## Mus musculus Slc9b1 Sodium/hydrogen exchanger 9B1

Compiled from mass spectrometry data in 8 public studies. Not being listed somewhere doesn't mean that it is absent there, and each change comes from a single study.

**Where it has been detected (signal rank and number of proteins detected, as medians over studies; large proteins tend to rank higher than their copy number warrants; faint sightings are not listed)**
* sperm	rank 800 of 4200 (3 studies, 440 to 2100)
* testis	rank 3300 of 5200 (3 studies, 960 to 5900)

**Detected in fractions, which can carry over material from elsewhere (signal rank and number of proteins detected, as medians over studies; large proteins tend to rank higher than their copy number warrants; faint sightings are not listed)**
* testis, extracellular vesicles	rank 30 of 500 (1 study)

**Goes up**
* sorted male germ cells from mouse testis; early pachytene vs zygotene spermatocytes: 2.9× (n=3)

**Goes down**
* testes of adult mice; Mov10l1 conditional knockout vs littermate control: 4.3× (n=5)